Paf-AHalpha (Platelet-activating factor acetylhydrolase IB subunit beta homolog), Drosophila melanogaster

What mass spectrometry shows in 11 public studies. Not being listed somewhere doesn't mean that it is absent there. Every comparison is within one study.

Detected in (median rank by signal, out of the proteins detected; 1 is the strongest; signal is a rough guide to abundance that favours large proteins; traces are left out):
preblastoderm embryo extract | #330 of 2500 (1 study)
testis | #940 of 5700 (1 study)
embryo | #630 of 1600 (1 study)
S2R+ cells | #1400 of 4200 (1 study)
head | #1600 of 4600 (4 studies, 610 to 1900)
whole body | #1900 of 4900 (2 studies, 1400 to 2500)
prepupa | #2400 of 6900 (1 study)
larva | #2400 of 5100 (2 studies, 2300 to 2500)